# MGST1 – Glutathione transferase, Gallus gallus

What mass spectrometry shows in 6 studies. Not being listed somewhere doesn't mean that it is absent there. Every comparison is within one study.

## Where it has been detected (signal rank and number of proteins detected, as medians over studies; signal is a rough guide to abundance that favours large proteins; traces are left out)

- liver  #200 of 5300 (1 study)
- chondrogenic micromass culture  #790 of 5900 (1 study)
- midbrain  #1200 of 5800 (1 study)
- brain  #1800 of 6300 (1 study)
- bursa of Fabricius (Gallus gallus with Reticuloendotheliosis virus)  #2600 of 5600 (1 study)

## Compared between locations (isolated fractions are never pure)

- migrasomes (collagen) vs cell body [Gallus gallus embryo cells]: 2.3× higher (n=3)